== Low-dose methotrexate versus vehicle in human NALM6 leukemia cells: polar metabolites ==

NALM6 B-cell acute lymphoblastic leukemia cells were treated with 5 nM methotrexate or vehicle for 24 hours. Methotrexate inhibits dihydrofolate reductase, and its polyglutamated forms also inhibit AICAR transformylase, a folate-dependent step of de novo purine synthesis.

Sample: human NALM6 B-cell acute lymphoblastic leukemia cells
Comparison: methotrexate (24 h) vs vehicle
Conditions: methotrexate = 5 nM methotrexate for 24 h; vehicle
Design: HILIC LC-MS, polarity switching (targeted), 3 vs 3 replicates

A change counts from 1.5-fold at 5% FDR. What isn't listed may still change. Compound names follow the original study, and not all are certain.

Of 57 compounds compared, 1 was higher and none lower in “methotrexate” than in “vehicle”.

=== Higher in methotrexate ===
AICAR: 5.4×, 3/3 agree

AICAR is the substrate of AICAR transformylase, so its accumulation is a known consequence of methotrexate.